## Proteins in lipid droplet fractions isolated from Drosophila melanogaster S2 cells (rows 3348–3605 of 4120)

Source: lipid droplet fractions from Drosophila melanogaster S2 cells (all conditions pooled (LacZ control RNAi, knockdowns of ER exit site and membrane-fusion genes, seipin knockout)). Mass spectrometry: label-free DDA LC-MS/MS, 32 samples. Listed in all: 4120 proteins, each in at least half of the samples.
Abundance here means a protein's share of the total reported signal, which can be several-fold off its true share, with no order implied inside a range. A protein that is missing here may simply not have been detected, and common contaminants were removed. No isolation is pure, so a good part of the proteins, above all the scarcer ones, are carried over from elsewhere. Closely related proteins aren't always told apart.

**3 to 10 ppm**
gene	protein name
1273	RE03558p
Aats-asn	Asparaginyl-tRNA synthetase, isoform A
Adss	Adenylosuccinate synthetase
AGO1	Argonaute protein
alpha-Man-IIa	Alpha-mannosidase 2
Amph	Amphiphysin
ana1	Anastral spindle 1, isoform A
anon-WO0140519.52	LD28380p
anon-WO0172774.58	LD47970p
Arc1	Activity-regulated cytoskeleton associated protein 1
Arpc1	Actin related complex p41 subunit
Arpc4	Actin-related protein 2/3 complex, subunit 4
Art1	Arginine methyltransferase 1
asl	Asterless
BcDNA:RE40923	RE40923p
BCL7-like	BCL7-like
bdwf	Regulatory protein zeste
bigmax	Bigmax
Bka	Bekka
Blm	RecQ-like DNA helicase Blm
Brms1	BRMS1 transcriptional repressor
bsd	non-specific serine/threonine protein kinase
bun	Protein bunched, class 2/F/G isoform
Caf1-105	Chromatin assembly factor 1, p105 subunit
Cap-G	Cap-G, isoform F
cbc	Protein CLP1 homolog
Cbl	Cbl protein
Cdc27	Cdc27, isoform A
Cdep	Cdep, isoform E
Cdk8	Cyclin-dependent kinase 8
CG10055	Protein SHQ1 homolog
CG10171-RB	CG10171, isoform A
CG10543	CG10543, isoform A
CG10880	CG10880, isoform B
CG11279	CG11279, isoform A
CG11378-RA	CG11378, isoform A
CG12084	Protein zer-1 homolog
CG12162	CG12162, isoform A
CG12493	CG12493, isoform B
CG12772	CG12772, isoform A
CG13372	LD21943p
CG13800	CG13800, isoform B
CG13886	LD06737p1
CG13895-RA	CG13895, isoform A
CG14411-RA	CG14411, isoform A
CG14613	CG14613, isoform A
CG15881-RA	CG15881, isoform B
CG17266	Peptidyl-prolyl cis-trans isomerase
CG17490	CG17490, isoform E
CG17493	CG17493, isoform B
CG1814-RB	CG1814, isoform B
CG1998	CG1998, isoform B
CG2059	CG2059, isoform A
CG2100	CG2100, isoform A
CG2938	CG2938, isoform B
CG31145	Extracellular serine/threonine protein CG31145
CG31915	Glycosyltransferase 25 family member
CG32369	CG32369, isoform A
CG32795	Transmembrane protein 120 homolog
CG3364	CG30159, isoform A
CG34133	CG34133, isoform B
CG3857	Protein SMG9
CG3860	Oxysterol-binding protein
CG40160	CG40160, isoform A
CG4592-RA	CG4592, isoform A
CG4887-RA	CG4887, isoform A
CG5316	Aprataxin-like protein
CG6094	CG6094 protein
CG6454	CG6454, isoform D
CG6712	Probable ribosome production factor 1
CG7997	CG7997, isoform A
CG8314	Palmitoyltransferase
CG8446	CG8446, isoform C
CG9171	CG9171, isoform C
CG9531	CG9531, isoform A
CG9921	CG9921, isoform A
cid	Histone H3-like centromeric protein cid
cm	Carmine, isoform A
conu	Rho GTPase-activating protein conundrum
CoRest	REST corepressor
Cortactin	Cortactin
Ctu2	Cytoplasmic tRNA 2-thiolation protein 2
CycY	Cyclin Y, isoform A
cyp33	Peptidyl-prolyl cis-trans isomerase E
Cyp4d20	Probable cytochrome P450 4d20
Cyp6a2	Cytochrome P450 6a2
D12	D12
D19A	D19A
Dcp2	Decapping protein 2, isoform B
Dip-B	Dipeptidase B, isoform A
Dmac2	Distal membrane arm assembly component 2
Dmel\CG10139	GH05836p
Dmel\CG10338	FI20169p1
Dmel\CG10343	GM16226p
Dmel\CG11808	GH08125p
Dmel\CG11920	FI08810p
Dmel\CG11964	LD41978p
Dmel\CG12301	LD31322p
Dmel\CG12321	Proteasome assembly chaperone 2
Dmel\CG12713	CDAN1-interacting nuclease 1
Dmel\CG13605	LP20373p
Dmel\CG14696	Arrestin C-terminal-like domain-containing protein
Dmel\CG16989	HEAT repeat-containing protein 6
Dmel\CG17168	RE68879p
Dmel\CG17841	BcDNA.GH12326
Dmel\CG1986	Uncharacterized protein, isoform A
Dmel\CG2260	LD41718p
Dmel\CG5290	FI02004p
Dmel\CG5355	Prolyl endopeptidase
Dmel\CG6028	GH23390p
Dmel\CG6180	GH25425p
Dmel\CG6985	LD15939p
Dmel\CG7685	RE55916p
Dmel\CG8195	Solute carrier family 35 member F5
Dmel\CG9667	RE31520p
dmGlut	Dietary and metabolic glutamate transporter
DmRH27	ATP-dependent RNA helicase DDX42
Dnali1	Putative inner dynein arm light chain, axonemal
dod	Putative peptidyl-prolyl cis-trans isomerase dodo
Drice	Caspase drICE
dx	Protein deltex
eater	Eater
ebd1	Earthbound 1
ecd	Protein ecdysoneless
EG:39E1.2	Protein KTI12 homolog
EG:63B12.11	GEO02601p1
Eip75B	Ecdysone-induced protein 75B, isoforms C/D
EndoG	Endonuclease G
exd	Homeobox protein extradenticle
fau	Protein anoxia up-regulated
Fdx1	Adrenodoxin-like protein 1, mitochondrial
Fign	Fidgetin-like protein 1
FLASH	CG4616, isoform A
foi	Zinc transporter foi
GAPsec	TBC1 domain family member 13
gce	Germ cell-expressed bHLH-PAS, isoform F
GH20028p	NFX1-type zinc finger-containing protein 1
Golgin104	Golgin 104
Gpkow	FI23980p1
GstZ1	Probable maleylacetoacetate isomerase 1
Gtf3c3	LD44919p
gus	Protein gustavus
HDAC4	HDAC4, isoform I
heca	Headcase protein
Herp	Homocysteine-induced endoplasmic reticulum protein, isoform A
Hrb27C	Heterogeneous nuclear ribonucleoprotein 27C
Hsp60B	60 kDa heat shock protein homolog 1, mitochondrial
htt	Huntingtin
Indy	Protein I'm not dead yet
IntS9	Integrator complex subunit 9
Irbp	ATP-dependent DNA helicase 2 subunit 1
JhI-26	Juvenile hormone-inducible protein 26
jigr1	Jing interacting gene regulatory 1, isoform A
kappaB-Ras	NF-kappa-B inhibitor-interacting Ras-like protein
Kdm2	JmjC domain-containing histone demethylation protein 1
klar	Klarsicht, isoform D
Klp67A	Kinesin-like protein at 67A, isoform A
Lnk	LD10453p
Lsm11	FI05704p
mael	Protein maelstrom
Max	Protein max
Mcm5	DNA replication licensing factor Mcm5
Med	
MED19	Mediator of RNA polymerase II transcription subunit 19
MED6	Mediator of RNA polymerase II transcription subunit 6
Mfap1	Microfibrillar-associated protein 1
mIF2	FI21480p1
mIF3	IP07950p
Mon1	Vacuolar fusion protein MON1 homolog
mr	Anaphase-promoting complex subunit 2
mrn	Marionette
mRpL23	Large ribosomal subunit protein uL23m
mRpL32	Large ribosomal subunit protein bL32m
mRpL36	Ribosomal protein
mRpL4	Large ribosomal subunit protein uL4m
mRpL40	Mitochondrial ribosomal protein L40
mRpL47	Large ribosomal subunit protein uL29m
mRpL51	Large ribosomal subunit protein mL51
mRpL53	Mitochondrial ribosomal protein L53
mRRF2	Ribosome-releasing factor 2, mitochondrial
mthl5	Probable G-protein coupled receptor Mth-like 5
mtTFB2	Dimethyladenosine transferase 2, mitochondrial
mu2	Mutator 2, isoform B
Naa60	N-alpha-acetyltransferase 60
Ncc69	Sodium chloride cotransporter 69, isoform C
neb	LP17758p
NtR	NtR, isoform A
Nup58	Nuclear pore complex protein Nup58
O-fut2	GDP-fucose protein O-fucosyltransferase 2
oaf	Out at first protein
Orc5	Origin recognition complex subunit 5
Pc	Polycomb group protein Pc
PCNA	Proliferating cell nuclear antigen
Pdk1	3-phosphoinositide-dependent protein kinase 1
Pex19	Peroxin 19, isoform A
Pex6	CG11919, isoform A
PIG-H	IP07787p
PIG-Q	Phosphatidylinositol glycan anchor biosynthesis class Q, isoform B
PIG-Z	GPI mannosyltransferase 4
pita	Zinc finger protein pita
Pitslre	Serine/threonine-protein kinase PITSLRE
PolE4	DNA polymerase epsilon subunit 4
Polr2G	DNA-directed RNA polymerase II subunit RPB7
Prestin	FI18412p1
ProRS-m	Probable proline--tRNA ligase, mitochondrial
Prosalpha5	Proteasome subunit alpha type-5
Prosbeta1	Proteasome subunit beta type
Prp18	Pre-mRNA-splicing factor 18
Ptip	PAX-interacting protein 1
Pvf3	PDGF-and VEGF-related factor 3, isoform E
Rab9	small monomeric GTPase
Rbpn-5	LD23155p
Rbsn-5	LD29542p
Rcd5	GH01794p
rdgBbeta	Cytoplasmic phosphatidylinositol transfer protein 1
Reps	Reps, isoform B
RhoGEF64C	Guanine nucleotide exchange factor GEF64C, isoform A
rictor	FI03615p
rnh1	Ribonuclease H1, isoform B
Rox8	Rox8, isoform B
Rrp42	Ribosomal RNA-processing protein 42
rush	Pleckstrin homology domain-containing family F member 1 homolog
scb	Integrin alpha-PS3
scrib	Protein lap4
Sdhaf3	Succinate dehydrogenase assembly factor 3, mitochondrial
sds22	GH07711p
Sf3b6	Splicing factor 3B subunit 6
Sgt1	CG9617 protein
Sh3beta	SH3 domain-binding glutamic acid-rich protein homolog
Sik3	CG15072, isoform A
skd	Mediator of RNA polymerase II transcription subunit 13
Smox	
spel1	DNA mismatch repair protein spellchecker 1
spn-E	Probable ATP-dependent RNA helicase spindle-E
Spn27A	Serine protease inhibitor 27A
Srrm1	Serine/arginine repetitive matrix protein 1
Ssl1	General transcription factor IIH subunit
su(sable)	Protein suppressor of sable
tay	LD22609p
Tbc1d22	LD44506p
TBC1d7	TBC1 domain family member 7
Tdp1	Tyrosyl-DNA phosphodiesterase 1
Tfb4	General transcription factor IIH subunit 3
Tim23	SD19278p
tkv	receptor protein serine/threonine kinase
Tmem43	Transmembrane protein 43 homolog
Trmt10A	tRNA (guanine(9)-N(1))-methyltransferase Trmt10A
Trmt2a	tRNA (uracil(54)-C(5))-methyltransferase
tth	SD08423p
ttv	Exostosin-1
UK114	RutC family protein UK114
Utx	Utx, isoform E
Vps60	Charged multivesicular body protein 5
Wdr59	GATOR2 complex protein Wdr59
Wdr81	GH12955p
WRNexo	3'-5' exonuclease
xmas	Protein xmas
Zip48C	Zinc transporter ZIP11